Title: Rattus norvegicus Izumo4 (IZUMO family member 4)

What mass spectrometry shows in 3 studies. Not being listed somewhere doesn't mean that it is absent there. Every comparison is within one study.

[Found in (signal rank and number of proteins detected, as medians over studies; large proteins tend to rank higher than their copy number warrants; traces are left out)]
- spermatids  no. 1100 of 4200 (1 study)
- spermatocytes  no. 1200 of 4300 (1 study)
- testis  no. 1600 of 4400 (2 studies, 1300 to 1800)

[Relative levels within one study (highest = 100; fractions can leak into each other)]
- testis 100

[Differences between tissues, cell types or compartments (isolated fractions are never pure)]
- Rattus norvegicus | testis vs kidney | quantified only in testis (n=4)